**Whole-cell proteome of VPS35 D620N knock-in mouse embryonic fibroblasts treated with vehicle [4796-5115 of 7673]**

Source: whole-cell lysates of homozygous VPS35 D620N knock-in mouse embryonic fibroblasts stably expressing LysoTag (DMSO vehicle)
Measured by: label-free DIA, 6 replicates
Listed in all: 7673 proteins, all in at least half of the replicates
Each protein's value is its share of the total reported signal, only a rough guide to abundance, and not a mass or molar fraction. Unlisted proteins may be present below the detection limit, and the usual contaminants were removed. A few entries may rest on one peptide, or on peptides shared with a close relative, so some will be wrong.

4796. Aar2  16 ppm
4797. Coq8b  16 ppm
4798. Cyp2j6  16 ppm
4799. Ctnnal1  16 ppm
4800. Ypel5  16 ppm
4801. Gpc6  16 ppm
4802. Crybb1  16 ppm
4803. Ndufaf3  16 ppm
4804. Foxred1  16 ppm
4805. Cnp  16 ppm
4806. Enpp4  16 ppm
4807. Gfod1  16 ppm
4808. Osbpl1a  16 ppm
4809. Fbxo30  16 ppm
4810. Polg  16 ppm
4811. Fut8  16 ppm
4812. Ube2t  16 ppm
4813. Cxxc1  16 ppm
4814. Ajuba  16 ppm
4815. Gemin2  16 ppm
4816. Med6  16 ppm
4817. Smurf2  16 ppm
4818. Pde8a  16 ppm
4819. Cwc25  16 ppm
4820. Polr2i  16 ppm
4821. Nt5c3a  16 ppm
4822. Mtmr3  16 ppm
4823. Adam15  16 ppm
4824. Cmtm4  16 ppm
4825. Ralgapa1  16 ppm
4826. Pfkm  16 ppm
4827. Baiap2l1  16 ppm
4828. St3gal2  16 ppm
4829. C1galt1c1  16 ppm
4830. Tex30  16 ppm
4831. Tspan4  16 ppm
4832. Calhm2  16 ppm
4833. Mif4gd  16 ppm
4834. Sema3e  16 ppm
4835. Dsn1  16 ppm
4836. Hltf  15 ppm
4837. Msl1  15 ppm
4838. Cbr3  15 ppm
4839. Spty2d1  15 ppm
4840. Rpusd4  15 ppm
4841. Creg1  15 ppm
4842. Cx3cl1  15 ppm
4843. Wdr35  15 ppm
4844. Mlst8  15 ppm
4845. Hs1bp3  15 ppm
4846. Sirt2  15 ppm
4847. Crip1  15 ppm
4848. Znf771  15 ppm
4849. Shroom2  15 ppm
4850. Cul4a  15 ppm
4851. Zgpat  15 ppm
4852. Cog2  15 ppm
4853. Pmepa1  15 ppm
4854. Med8  15 ppm
4855. Gpam  15 ppm
4856. Terf1  15 ppm
4857. Phf20l1  15 ppm
4858. Htra4  15 ppm
4859. Tor3a  15 ppm
4860. Slbp  15 ppm
4861. Celsr3  15 ppm
4862. Pars2  15 ppm
4863. Lage3  15 ppm
4864. Hagh  15 ppm
4865. Telo2  15 ppm
4866. Mansc4  15 ppm
4867. Braf  15 ppm
4868. Kri1  15 ppm
4869. Fkrp  15 ppm
4870. Entpd5  15 ppm
4871. Grk2  15 ppm
4872. Cdt1  15 ppm
4873. Cnnm3  15 ppm
4874. Tst  15 ppm
4875. Arfip2  15 ppm
4876. Elmod2  15 ppm
4877. Sema3a  15 ppm
4878. Kmt2d  15 ppm
4879. Polrmt  15 ppm
4880. Tpst2  15 ppm
4881. Plpp2  15 ppm
4882. Usf1  15 ppm
4883. Ralgapb  15 ppm
4884. Znfx1  15 ppm
4885. Rnf130  15 ppm
4886. Uaca  15 ppm
4887. Gale  15 ppm
4888. Vldlr  15 ppm
4889. Polr3k  15 ppm
4890. Mios  15 ppm
4891. Dgke  15 ppm
4892. Akr1b8  15 ppm
4893. Mlycd  15 ppm
4894. Syde1  15 ppm
4895. Tomm6  15 ppm
4896. Pdcl  15 ppm
4897. Pfdn6  15 ppm
4898. Traf2  15 ppm
4899. Spidr  15 ppm
4900. Septin10  15 ppm
4901. Ocrl  15 ppm
4902. Prune1  15 ppm
4903. Ifi35  15 ppm
4904. Tbc1d23  15 ppm
4905. Smad5  15 ppm
4906. Ripk2  15 ppm
4907. Pphln1  15 ppm
4908. Iqsec1  15 ppm
4909. Ust  15 ppm
4910. Gask1b  15 ppm
4911. Galnt13  15 ppm
4912. Abraxas1  15 ppm
4913. Chid1  15 ppm
4914. Stn1  15 ppm
4915. Lipt2  15 ppm
4916. Tmem104  15 ppm
4917. Fpgs  15 ppm
4918. P01630, Ig kappa chain V-II region 7S34.1  15 ppm
4919. Fv1  15 ppm
4920. Amdhd2  15 ppm
4921. Sfswap  15 ppm
4922. Plekhf2  15 ppm
4923. Cdc42ep3  15 ppm
4924. Fgfr1op2  15 ppm
4925. Cmtm7  15 ppm
4926. Ccdc51  15 ppm
4927. Mtpn  15 ppm
4928. Zc2hc1a  15 ppm
4929. Oplah  15 ppm
4930. Psrc1  15 ppm
4931. Mettl13  15 ppm
4932. Arfrp1  15 ppm
4933. Relch  15 ppm
4934. Jade3  15 ppm
4935. Commd3  15 ppm
4936. Tkfc  15 ppm
4937. Slc25a33  15 ppm
4938. Exoc6b  15 ppm
4939. Lpgat1  15 ppm
4940. Tulp3  15 ppm
4941. Abhd13  15 ppm
4942. Cetn3  15 ppm
4943. Dnajb14  15 ppm
4944. Angel2  15 ppm
4945. Polr3d  15 ppm
4946. Zmat3  15 ppm
4947. Rbm12b2  15 ppm
4948. Nadk  15 ppm
4949. Trappc10  15 ppm
4950. Flad1  15 ppm
4951. Coch  15 ppm
4952. Lipt1  15 ppm
4953. Bmi1  15 ppm
4954. Ggt7  15 ppm
4955. Orc4  15 ppm
4956. Atrip  15 ppm
4957. Ctdspl  15 ppm
4958. Ubqln4  15 ppm
4959. Bloc1s4  15 ppm
4960. Prr12  14 ppm
4961. Ca5b  14 ppm
4962. Chic2  14 ppm
4963. Ip6k1  14 ppm
4964. Trmt5  14 ppm
4965. Higd2a  14 ppm
4966. Cactin  14 ppm
4967. Slc25a16  14 ppm
4968. Bfar  14 ppm
4969. Bend3  14 ppm
4970. Slc19a2  14 ppm
4971. Stx6  14 ppm
4972. Mtfr1  14 ppm
4973. Prr11  14 ppm
4974. Wdr62  14 ppm
4975. Ppp2r2d  14 ppm
4976. Plat  14 ppm
4977. Ndc80  14 ppm
4978. Pmm1  14 ppm
4979. Pgap1  14 ppm
4980. Lrrfip2  14 ppm
4981. Trmt61a  14 ppm
4982. Tle3  14 ppm
4983. Cog3  14 ppm
4984. Slc49a4  14 ppm
4985. Q9CYI0, Protein Njmu-R1  14 ppm
4986. Mbtd1  14 ppm
4987. Usp8  14 ppm
4988. Hmbs  14 ppm
4989. Pnpla8  14 ppm
4990. Aptx  14 ppm
4991. Gne  14 ppm
4992. Lats1  14 ppm
4993. Brd1  14 ppm
4994. Gzf1  14 ppm
4995. Prelid1  14 ppm
4996. Commd4  14 ppm
4997. Cep76  14 ppm
4998. Sfrp2  14 ppm
4999. Itfg1  14 ppm
5000. Parp12  14 ppm
5001. Pex16  14 ppm
5002. Ate1  14 ppm
5003. Chuk  14 ppm
5004. Noct  14 ppm
5005. Pigh  14 ppm
5006. Ccdc50  14 ppm
5007. Rab2b  14 ppm
5008. Tprg1l  14 ppm
5009. Dym  14 ppm
5010. Ark2n  14 ppm
5011. Eef1akmt4  14 ppm
5012. Eif4enif1  14 ppm
5013. Pik3cb  14 ppm
5014. Gramd4  14 ppm
5015. Wwp2  14 ppm
5016. Rprd1a  14 ppm
5017. Pkp1  14 ppm
5018. Cog6  14 ppm
5019. Kdm5a  14 ppm
5020. Gan  14 ppm
5021. Rabl3  14 ppm
5022. Bace1  14 ppm
5023. Taf6  14 ppm
5024. Gmeb1  14 ppm
5025. Kdm4a  14 ppm
5026. Dlgap4  14 ppm
5027. Gdpd1  14 ppm
5028. Ugcg  14 ppm
5029. Gmpr  14 ppm
5030. Polr3b  14 ppm
5031. Eipr1  14 ppm
5032. Fgd1  14 ppm
5033. Adamtsl4  14 ppm
5034. Nagk  14 ppm
5035. Tfeb  14 ppm
5036. Zyg11b  14 ppm
5037. Oxnad1  14 ppm
5038. Nfya  14 ppm
5039. Terf2  14 ppm
5040. Trim24  14 ppm
5041. Xrcc4  14 ppm
5042. Nsd1  14 ppm
5043. Saysd1  14 ppm
5044. Kin  14 ppm
5045. Ring1  14 ppm
5046. Clip2  14 ppm
5047. Tradd  14 ppm
5048. Synj2  14 ppm
5049. Bcor  14 ppm
5050. Apbb1ip  14 ppm
5051. Atr  14 ppm
5052. Haus5  14 ppm
5053. Hdhd5  14 ppm
5054. Mto1  14 ppm
5055. Rabep1  14 ppm
5056. Snrnp35  14 ppm
5057. Dvl1  14 ppm
5058. Gca  14 ppm
5059. Saraf  14 ppm
5060. Gltp  14 ppm
5061. Helz2  14 ppm
5062. Tacc3  14 ppm
5063. Kdm1b  14 ppm
5064. Trim35  14 ppm
5065. Npepl1  14 ppm
5066. Stard7  14 ppm
5067. Sfi1  14 ppm
5068. Col11a2  14 ppm
5069. Fam76a  14 ppm
5070. Zfand6  14 ppm
5071. Gnpda2  14 ppm
5072. Rbms3  14 ppm
5073. Ube2d1  14 ppm
5074. Nr3c1  14 ppm
5075. Haus3  14 ppm
5076. Rbfa  14 ppm
5077. Mkln1  14 ppm
5078. Calm1/Calm2/Calm3  14 ppm
5079. Trim46  14 ppm
5080. Ldb1  14 ppm
5081. Gcnt4  14 ppm
5082. Tlcd1  14 ppm
5083. Stk25  14 ppm
5084. Tmem161a  14 ppm
5085. Dennd2a  14 ppm
5086. Saal1  14 ppm
5087. Vps50  14 ppm
5088. Fbxw11  14 ppm
5089. Nktr  14 ppm
5090. Pwwp3a  14 ppm
5091. Dck  14 ppm
5092. Tmem126b  14 ppm
5093. Gtse1  14 ppm
5094. Cbfa2t2  14 ppm
5095. Dock11  14 ppm
5096. Ubap1  14 ppm
5097. Nanp  14 ppm
5098. Dohh  14 ppm
5099. Mrm3  14 ppm
5100. Slc35b1  13 ppm
5101. Alg3  13 ppm
5102. Tor2a  13 ppm
5103. Mid2  13 ppm
5104. Tbc1d13  13 ppm
5105. Q9CR55, UPF0547 protein C16orf87 homolog  13 ppm
5106. Wdr20  13 ppm
5107. Gpatch11  13 ppm
5108. Rassf1  13 ppm
5109. Mras  13 ppm
5110. Cd82  13 ppm
5111. Ccdc25  13 ppm
5112. B3gat3  13 ppm
5113. Tktl2  13 ppm
5114. Tmem208  13 ppm
5115. Zwilch  13 ppm